M0W8S8 (Uncharacterized protein) in Hordeum vulgare

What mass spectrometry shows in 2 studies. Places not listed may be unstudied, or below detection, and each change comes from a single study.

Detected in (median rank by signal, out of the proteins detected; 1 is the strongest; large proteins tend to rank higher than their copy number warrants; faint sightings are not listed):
* root tip — #44 of 3900 (1 study)
* root — #220 of 1900 (1 study)
* shoot — #280 of 1800 (1 study)

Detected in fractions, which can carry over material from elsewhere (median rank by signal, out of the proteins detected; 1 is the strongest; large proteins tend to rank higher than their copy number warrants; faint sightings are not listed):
* root tip, chromosome-depleted fraction — #59 of 4200 (1 study)
* root tip, chromosomes — #140 of 3400 (1 study)